## Fum3 (fumarate hydratase) in Drosophila melanogaster

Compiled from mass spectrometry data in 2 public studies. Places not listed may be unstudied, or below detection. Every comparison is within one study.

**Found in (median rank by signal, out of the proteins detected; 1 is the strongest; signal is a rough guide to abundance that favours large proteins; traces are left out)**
- testis: rank 230 of 5700 (1 study)

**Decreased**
- indirect flight muscles of adult Drosophila melanogaster | salm knockdown vs wild type | 1.6× (n=2)

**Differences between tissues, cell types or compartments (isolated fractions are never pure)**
- Drosophila melanogaster | jump muscle vs flight muscle | 7× lower (n=2)